**hcp-6 – Condensin-2 complex subunit hcp-6 in Caenorhabditis elegans [Q95Y84]**

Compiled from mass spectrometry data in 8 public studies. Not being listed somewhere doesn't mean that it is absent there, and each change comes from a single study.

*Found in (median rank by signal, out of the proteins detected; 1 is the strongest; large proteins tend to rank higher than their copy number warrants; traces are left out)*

- embryo: no. 1000 of 1900 (1 study)
- young adult: no. 3100 of 5400 (1 study)
- whole animal: no. 3400 of 6000 (1 study)

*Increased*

- insoluble protein aggregates from Caenorhabditis elegans; day 6 vs day 0, wild type: quantified only in wt D6 (n=3)
- whole adult C. elegans worms; day 5 vs day 1 of adulthood, wild type: 3.8× (n=4)
- whole adult Caenorhabditis elegans worms fed E. coli HT115; adult day 12 vs adult day 2, both control RNAi: 2× (n=5)
- 1-day-old adult Caenorhabditis elegans sek-1 mutant worms; cisplatin (300 ug/ml, 6 h) vs untreated, in sek-1 mutants: 1.5× (n=4)

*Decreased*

- whole L1 larvae of Caenorhabditis elegans lin-52(n771) mutants; UV-B (60 mJ/cm2, 6 h) vs mock treatment: 2.1× (n=5)

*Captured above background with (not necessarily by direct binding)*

- antiserum co-immunoprecipitations from lysate of mixed-stage Caenorhabditis elegans worms; Sip1 pull-down vs pre-immune serum control, at 20 °C: quantified only in Sip1 20 °C (n=3)
- antiserum co-immunoprecipitations from lysate of mixed-stage Caenorhabditis elegans worms; Hsp16.2 pull-down vs pre-immune serum control, at 20 °C: quantified only in Hsp16.2 20 °C (n=3)
- antiserum co-immunoprecipitations from lysate of mixed-stage Caenorhabditis elegans worms; Hsp16.2 pull-down vs pre-immune serum control, at 37 °C: quantified only in Hsp16.2 37 °C (n=3)